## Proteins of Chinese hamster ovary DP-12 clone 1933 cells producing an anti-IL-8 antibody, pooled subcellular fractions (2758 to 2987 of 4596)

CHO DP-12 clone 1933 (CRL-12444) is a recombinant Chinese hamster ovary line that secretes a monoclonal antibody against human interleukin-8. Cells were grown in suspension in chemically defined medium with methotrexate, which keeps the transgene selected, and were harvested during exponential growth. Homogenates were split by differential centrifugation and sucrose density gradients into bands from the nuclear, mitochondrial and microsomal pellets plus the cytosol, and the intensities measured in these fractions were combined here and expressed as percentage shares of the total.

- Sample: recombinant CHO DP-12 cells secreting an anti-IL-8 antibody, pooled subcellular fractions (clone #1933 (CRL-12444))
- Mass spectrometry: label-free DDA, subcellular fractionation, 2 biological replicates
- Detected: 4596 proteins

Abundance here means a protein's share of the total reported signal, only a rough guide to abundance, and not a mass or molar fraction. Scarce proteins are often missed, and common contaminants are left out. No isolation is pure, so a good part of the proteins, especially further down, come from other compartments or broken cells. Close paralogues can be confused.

2758. I79_006682, Ribosomal protein 63, mitochondrial | 11 ppm
2759. I79_010016, Histone H3.3 | 11 ppm
2760. I79_010663, DnaJ-like subfamily B member 12 | 11 ppm
2761. I79_013181, Bromodomain-containing protein 2 | 11 ppm
2762. I79_015313, Protein FAM134A | 11 ppm
2763. I79_002808, Nuclear pore complex protein Nup88 | 11 ppm
2764. I79_005629, UDP-glucuronic acid decarboxylase 1 | 11 ppm
2765. I79_007115, Elongator complex protein 2 | 11 ppm
2766. I79_021881, Protein-tyrosine sulfotransferase 1 | 11 ppm
2767. I79_001079, Zinc finger protein 830 | 11 ppm
2768. I79_020025, RanBP-type and C3HC4-type zinc finger-containing protein 1 | 11 ppm
2769. I79_012884, ELMO domain-containing protein 3 | 11 ppm
2770. H671_4g12565, Mannose-6-phosphate isomerase | 11 ppm
2771. I79_008018, SHC-transforming protein 1 | 11 ppm
2772. I79_002405, Ethanolamine-phosphate cytidylyltransferase | 11 ppm
2773. I79_001449, 2,5-phosphodiesterase 12 | 11 ppm
2774. I79_002455, Krev interaction trapped protein 1 | 11 ppm
2775. I79_007682, Hexosyltransferase | 11 ppm
2776. I79_019013, Selenoprotein N | 11 ppm
2777. I79_006770, Sacsin | 11 ppm
2778. I79_007445, Golgin subfamily B member 1 | 11 ppm
2779. I79_015735, Nucleolysin TIA-1 | 11 ppm
2780. I79_002751, DNA-directed RNA polymerase subunit | 11 ppm
2781. I79_025811, Squalene monooxygenase | 11 ppm
2782. I79_011359, Ran-binding protein 10 | 11 ppm
2783. I79_018654, Carnitine O-palmitoyltransferase 1, liver isoform | 11 ppm
2784. I79_005721, StAR-related lipid transfer protein 3 | 11 ppm
2785. I79_025381, TBC1 domain family member 10B | 11 ppm
2786. I79_013598, Disintegrin and metalloproteinase domain-containing protein 22 | 11 ppm
2787. I79_006527, Conserved oligomeric Golgi complex subunit 3 | 11 ppm
2788. I79_019624, GTP-binding protein era-like | 11 ppm
2789. I79_022113, Tubulin beta chain | 11 ppm
2790. I79_001885, Cyclin-dependent kinase 4 inhibitor C | 11 ppm
2791. I79_006116, Monoacylglycerol lipase ABHD12 | 11 ppm
2792. I79_024460, Ribosomal RNA processing protein 1-like A | 11 ppm
2793. I79_001543, Mimitin, mitochondrial | 11 ppm
2794. I79_008772, Four and a half LIM domains protein 3 | 11 ppm
2795. I79_001516, Charged multivesicular body protein 7 | 11 ppm
2796. I79_003497, Ubiquitin carboxyl-terminal hydrolase 8 | 11 ppm
2797. I79_014918, C-terminal-binding protein 2 | 11 ppm
2798. I79_017687, Protein SGT1-like | 11 ppm
2799. I79_024270, Mitochondrial fission factor | 11 ppm
2800. I79_017414, Testican-2 | 11 ppm
2801. I79_024091, Pre-mRNA-processing-splicing factor 8 | 11 ppm
2802. I79_022777, Deoxynucleotidyltransferase terminal-interacting protein 2 | 11 ppm
2803. I79_015363, Brain protein 16 | 11 ppm
2804. NUBP2, Cytosolic Fe-S cluster assembly factor NUBP2 | 11 ppm
2805. I79_017059, Bystin | 11 ppm
2806. I79_016679, Vacuolar protein sorting-associated protein 4A | 11 ppm
2807. H671_2g5684, E3 ubiquitin-protein ligase | 11 ppm
2808. I79_012235, Muskelin | 11 ppm
2809. I79_020974, Serine protease HTRA1 | 11 ppm
2810. I79_012320, RING finger protein 113A | 11 ppm
2811. I79_002357, Calcium-transporting ATPase | 11 ppm
2812. I79_016744, Echinoderm microtubule-associated protein-like 3 | 11 ppm
2813. H671_1g3224, Proteasome subunit beta type | 11 ppm
2814. I79_010977, UPF0534 protein C4orf43-like | 11 ppm
2815. I79_019281, 39S ribosomal protein L30, mitochondrial | 11 ppm
2816. I79_014722, Protein MICAL-2 | 11 ppm
2817. H671_2g6534, Pre-mRNA-processing factor 17 | 11 ppm
2818. I79_015597, Disco-interacting protein 2-like B | 11 ppm
2819. I79_017756, Myotubularin-related protein 5 | 11 ppm
2820. I79_012377, Long-chain-fatty-acid--CoA ligase 4 | 11 ppm
2821. I79_002425, COP9 signalosome complex subunit 1 | 11 ppm
2822. I79_016067, Protein diaphanous-like 1 | 11 ppm
2823. I79_020489, RING finger protein 13 | 11 ppm
2824. I79_005146, 39S ribosomal protein L34, mitochondrial | 11 ppm
2825. I79_002017, GPN-loop GTPase 1 | 11 ppm
2826. I79_012329, Coiled-coil domain-containing protein 25 | 11 ppm
2827. I79_009637, Dolichyl-phosphate beta-glucosyltransferase | 11 ppm
2828. I79_004748, Branched-chain-amino-acid aminotransferase | 11 ppm
2829. I79_005886, Adrenodoxin-like protein, mitochondrial | 10 ppm
2830. I79_014966, 60S ribosomal protein L5 | 10 ppm
2831. I79_006133, Tudor domain-containing protein 3 | 10 ppm
2832. I79_010078, Asparagine-linked glycosylation protein 11-like | 10 ppm
2833. I79_014676, Signal recognition particle 19 kDa protein | 10 ppm
2834. I79_009751, Peroxisomal NADH pyrophosphatase NUDT12 | 10 ppm
2835. I79_010959, WD repeat-containing protein 70 | 10 ppm
2836. I79_011090, Negative elongation factor A | 10 ppm
2837. I79_009342, Protein FAM49A | 10 ppm
2838. I79_019576, B-cell receptor-associated protein 29 | 10 ppm
2839. I79_009680, STE20-related kinase adapter protein alpha | 10 ppm
2840. I79_009215, Glutathione peroxidase | 10 ppm
2841. I79_019712, Ubiquitin-associated protein 2 | 10 ppm
2842. I79_002799, Mitochondrial 2-oxoglutarate/malate carrier protein | 10 ppm
2843. I79_004144, WAS/WASL-interacting protein family member 1 | 10 ppm
2844. I79_006304, Alpha-1,3-mannosyltransferase ALG2 | 10 ppm
2845. I79_018161, Membrane-associated phosphatidylinositol transfer protein 1 | 10 ppm
2846. I79_018537, SH3 domain-binding protein 1 | 10 ppm
2847. I79_020105, Vacuolar protein sorting-associated protein 11-like | 10 ppm
2848. I79_004913, Peptidyl-prolyl cis-trans isomerase-like 4 | 10 ppm
2849. I79_009535, Actin-related protein 2/3 complex subunit 5 | 10 ppm
2850. I79_003231, Ubiquitin-like modifier-activating enzyme 5 | 10 ppm
2851. I79_001892, Oxysterol-binding protein | 10 ppm
2852. I79_020502, Ubiquitin conjugation factor E4 B | 10 ppm
2853. H671_4g11920, Transmembrane emp24 domain-containing protein 3 | 10 ppm
2854. I79_005143, tRNA modification GTPase GTPBP3, mitochondrial | 10 ppm
2855. I79_013503, Extended synaptotagmin-1 | 10 ppm
2856. I79_020617, Charged multivesicular body protein 5 | 10 ppm
2857. I79_018841, Septin-7 | 10 ppm
2858. I79_013217, WD repeat-containing protein 48 | 10 ppm
2859. I79_011599, Coiled-coil domain-containing protein 43 | 10 ppm
2860. I79_017632, GTP-binding protein 1 | 10 ppm
2861. I79_021810, Ribonuclease H2 subunit C | 10 ppm
2862. I79_012107, Polyadenylate-binding protein-interacting protein 1 | 10 ppm
2863. I79_023020, LAS1-like protein | 10 ppm
2864. I79_003608, COMM domain-containing protein 4 | 10 ppm
2865. I79_000269, Coactosin-like protein | 10 ppm
2866. H671_4g11745, DNA-directed RNA polymerases I and III subunit RPAC2 | 10 ppm
2867. H671_2g6098, Nucleolar complex protein 2-like | 10 ppm
2868. I79_017631, Protein unc-84-like B | 10 ppm
2869. I79_000857, Prolyl 3-hydroxylase 2 | 10 ppm
2870. I79_025179, Diphthine synthase | 10 ppm
2871. I79_021633, Zinc transporter 7 | 10 ppm
2872. I79_006063, Cell division cycle and apoptosis regulator protein 1 | 10 ppm
2873. I79_011397, Mps one binder kinase activator-like 3 | 10 ppm
2874. I79_008293, Nucleolar protein 11 | 10 ppm
2875. I79_018192, Hexosyltransferase | 10 ppm
2876. I79_007904, Chromosome transmission fidelity protein 18-like | 10 ppm
2877. I79_005858, Dedicator of cytokinesis protein 7 | 10 ppm
2878. I79_011067, Stromal interaction molecule 2 | 10 ppm
2879. I79_010266, Anaphase-promoting complex subunit CDC26 | 10 ppm
2880. I79_009621, Ubiquilin-4 | 10 ppm
2881. I79_001268, Histone acetyltransferase type B catalytic subunit | 10 ppm
2882. I79_003268, Vesicle-associated membrane protein 4 | 9.9 ppm
2883. I79_014180, Phosphatidylinositol transfer protein alpha isoform | 9.9 ppm
2884. I79_023898, Twinkle protein, mitochondrial | 9.9 ppm
2885. I79_009123, Armadillo repeat-containing protein 8 | 9.9 ppm
2886. H671_1g1616, Protein NEDD1 | 9.9 ppm
2887. I79_011573, MAGUK p55 subfamily member 3 | 9.9 ppm
2888. I79_004977, RNA-binding protein 10 | 9.9 ppm
2889. I79_015305, DnaJ-like subfamily B member 10 | 9.9 ppm
2890. I79_006246, WD repeat and HMG-box DNA-binding protein 1 | 9.9 ppm
2891. I79_005155, Vesicle transport protein USE1 | 9.8 ppm
2892. I79_012784, Tubulin-folding cofactor B | 9.8 ppm
2893. I79_005323, Thymidylate kinase | 9.8 ppm
2894. I79_015804, Ribosome-releasing factor 2, mitochondrial | 9.8 ppm
2895. I79_014752, Very-long-chain (3R)-3-hydroxyacyl-CoA dehydratase | 9.8 ppm
2896. I79_012407, Ras-related protein Rab-4B | 9.8 ppm
2897. I79_015557, Transmembrane emp24 domain-containing protein 2 | 9.8 ppm
2898. I79_025277, Anoctamin | 9.8 ppm
2899. I79_018658, Low-density lipoprotein receptor-related protein | 9.8 ppm
2900. H671_3g9486, Toll-interacting protein | 9.8 ppm
2901. I79_009307, Putative hydroxypyruvate isomerase | 9.7 ppm
2902. I79_003823, Complex I intermediate-associated protein 30, mitochondrial | 9.7 ppm
2903. I79_003772, Gamma-tubulin complex component | 9.7 ppm
2904. I79_015216, Multiple inositol polyphosphate phosphatase 1 | 9.7 ppm
2905. H671_xg19953, Protein XRP2 | 9.7 ppm
2906. I79_002611, Protein NDRG3 | 9.7 ppm
2907. I79_000331, 28S ribosomal protein S25, mitochondrial | 9.7 ppm
2908. I79_025848, Hydroxyacyl-coenzyme A dehydrogenase, mitochondrial | 9.7 ppm
2909. I79_016746, Metastasis-associated protein MTA2 | 9.7 ppm
2910. I79_001063, Zinc finger protein 207 | 9.6 ppm
2911. H671_2g5722, Mitochondrial transcription rescue factor 1 | 9.6 ppm
2912. I79_005641, DNA mismatch repair protein Msh6 | 9.6 ppm
2913. I79_013525, Biogenesis of lysosome-related organelles complex 1 subunit 1 | 9.6 ppm
2914. I79_016036, Sepiapterin reductase | 9.6 ppm
2915. WDR12, Ribosome biogenesis protein WDR12 | 9.6 ppm
2916. I79_011685, Ubiquitin-conjugating enzyme E2 C | 9.6 ppm
2917. I79_005571, Pleiotropic regulator 1 | 9.6 ppm
2918. I79_012001, Uncharacterized protein C3orf26-like | 9.6 ppm
2919. I79_013996, Aldose 1-epimerase | 9.6 ppm
2920. I79_013661, Beta-type platelet-derived growth factor receptor | 9.6 ppm
2921. I79_016352, Neuropilin | 9.6 ppm
2922. I79_008351, Growth arrest and DNA-damage-inducible proteins-interacting protein 1 | 9.5 ppm
2923. I79_008740, Tetratricopeptide repeat protein 1 | 9.5 ppm
2924. I79_018570, Zinc finger CCCH domain-containing protein 7B | 9.5 ppm
2925. I79_001232, Paxillin | 9.5 ppm
2926. I79_009716, PHD finger protein 6 | 9.5 ppm
2927. I79_011801, Acetolactate synthase-like protein | 9.5 ppm
2928. I79_022111, Receptor-interacting serine/threonine-protein kinase 1 | 9.5 ppm
2929. I79_001900, Coiled-coil and C2 domain-containing protein 1B | 9.5 ppm
2930. I79_017574, Caspase-12 | 9.5 ppm
2931. I79_000883, Ras-specific guanine nucleotide-releasing factor 1 | 9.5 ppm
2932. I79_004373, Layilin | 9.5 ppm
2933. I79_000387, Muscleblind-like protein 2 | 9.5 ppm
2934. I79_011153, Mitochondrial carrier-like 1 | 9.4 ppm
2935. I79_014939, ADP-ribosylation factor-like protein 15 | 9.4 ppm
2936. I79_014562, Uracil phosphoribosyltransferase | 9.4 ppm
2937. I79_004052, Enhancer of rudimentary-like | 9.4 ppm
2938. I79_001692, Sorting nexin-8 | 9.4 ppm
2939. I79_020147, Multiple coagulation factor deficiency protein 2-like | 9.4 ppm
2940. I79_004741, Tubulin alpha chain | 9.4 ppm
2941. I79_008205, NADH dehydrogenase [ubiquinone] 1 alpha subcomplex subunit 11 | 9.4 ppm
2942. I79_001906, Pre-mRNA-splicing factor 38A | 9.4 ppm
2943. I79_020976, Sister chromatid cohesion protein PDS5-like A | 9.4 ppm
2944. I79_009921, Exocyst complex component 4 | 9.3 ppm
2945. I79_007477, CDK5 regulatory subunit-associated protein 1 | 9.3 ppm
2946. I79_021191, Density-regulated protein | 9.3 ppm
2947. I79_012121, Cytospin-A | 9.3 ppm
2948. I79_021338, COP9 signalosome complex subunit 5 | 9.3 ppm
2949. I79_007204, 28S ribosomal protein S15, mitochondrial | 9.3 ppm
2950. I79_013176, Zinc transporter SLC39A7 | 9.3 ppm
2951. I79_019547, Serine/threonine-protein kinase QSK | 9.3 ppm
2952. I79_026142, mRNA turnover protein 4-like | 9.3 ppm
2953. H671_1g1785, Calcineurin subunit B type 1 | 9.3 ppm
2954. I79_015572, Putative methyltransferase C20orf7-like, mitochondrial | 9.3 ppm
2955. I79_012541, Serine/threonine-protein kinase WNK2 | 9.2 ppm
2956. I79_000125, RNA polymerase-associated protein LEO1 | 9.2 ppm
2957. I79_021262, WD repeat-containing protein 47 | 9.2 ppm
2958. H671_1g3123, GTP-binding protein 10 | 9.2 ppm
2959. H671_1g1145, Required for excision 1-B domain containing | 9.2 ppm
2960. I79_001417, Gamma-enolase | 9.2 ppm
2961. I79_012241, COMM domain-containing protein 6 | 9.2 ppm
2962. I79_001269, Methionine aminopeptidase | 9.2 ppm
2963. I79_008999, Glucosamine-6-phosphate isomerase | 9.2 ppm
2964. I79_011562, Rab GTPase-activating protein 1 | 9.2 ppm
2965. I79_002488, Decaprenyl-diphosphate synthase subunit 2 | 9.1 ppm
2966. I79_009033, Thioredoxin reductase 2, mitochondrial | 9.1 ppm
2967. I79_016150, RNA polymerase-associated protein CTR9-like | 9.1 ppm
2968. I79_008771, U3 small nucleolar RNA-associated protein 11 | 9.1 ppm
2969. I79_016505, UPF0183 protein C16orf70-like | 9.1 ppm
2970. I79_000615, Uncharacterized protein DKFZp762I1415 | 9.1 ppm
2971. I79_005404, Casein kinase I isoform gamma-1 | 9.1 ppm
2972. I79_002056, Wolframin | 9.1 ppm
2973. I79_019652, Ras GTPase-activating protein 3 | 9.1 ppm
2974. I79_025289, Solute carrier family 12 member 7 | 9.1 ppm
2975. I79_002298, Tetratricopeptide repeat protein 13 | 9.1 ppm
2976. I79_016979, Dystrophin | 9.1 ppm
2977. I79_007427, Pre-mRNA-splicing factor ATP-dependent RNA helicase PRP16 | 9.1 ppm
2978. I79_008946, WD repeat-containing protein 92 | 9 ppm
2979. H671_3g11257, Putative vacuolar fusion protein MON1 | 9 ppm
2980. I79_009299, Diphthamide biosynthesis protein 2 | 9 ppm
2981. I79_019100, Glucosamine 6-phosphate N-acetyltransferase | 9 ppm
2982. I79_024842, Kinesin-like protein KIF21A | 9 ppm
2983. I79_024414, Cleft lip and palate transmembrane protein 1-like protein | 9 ppm
2984. I79_014780, Folylpolyglutamate synthase | 9 ppm
2985. I79_019237, Protein CutA | 9 ppm
2986. I79_001859, Ras and Rab interactor 2 | 8.9 ppm
2987. I79_013471, DNA primase | 8.9 ppm